Transcriptional regulatory protein HptR (hptR), Staphylococcus aureus

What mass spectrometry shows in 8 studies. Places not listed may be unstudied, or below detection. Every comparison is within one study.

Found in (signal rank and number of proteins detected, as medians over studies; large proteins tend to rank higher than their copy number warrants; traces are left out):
cultured cells [rank 1100 of 1800 (4 studies, 570 to 1300)]

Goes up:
A549 cell infection environment vs TSB medium, in ciprofloxacin-resistant Staphylococcus aureus (strain NCTC 8325 background): 1.9-fold (n=3)
A549 cell infection environment vs TSB medium, in ciprofloxacin-sensitive Staphylococcus aureus (strain NCTC 8325 background): 2.1-fold (n=3)
monensin-resistant mutant 1 vs susceptible parent strain, in Staphylococcus aureus USA300 JE2 strains grown in Mueller-Hinton broth: 1.3-fold (n=2)
monensin-resistant mutant 2 vs susceptible parent strain, in Staphylococcus aureus USA300 JE2 strains grown in Mueller-Hinton broth: 1.4-fold (n=2)
monensin-resistant mutant 3 vs susceptible parent strain, in Staphylococcus aureus USA300 JE2 strains grown in Mueller-Hinton broth: 1.3-fold (n=2)
monensin-resistant mutant 4 vs susceptible parent strain, in Staphylococcus aureus USA300 JE2 strains grown in Mueller-Hinton broth: 1.3-fold (n=2)
0.39 µM I16 vs DMSO, exponential phase, in Staphylococcus aureus NCTC 8325 cultures in exponential growth phase: 1.5-fold (n=3)
growth on bovine serum vs growth on BHI, in Staphylococcus aureus JE2 (MRSA) cultures grown on agar: 2.1-fold (n=5)
growth in milk vs growth on BHI, in Staphylococcus aureus JE2 (MRSA) cultures grown on agar: 1.7-fold (n=5)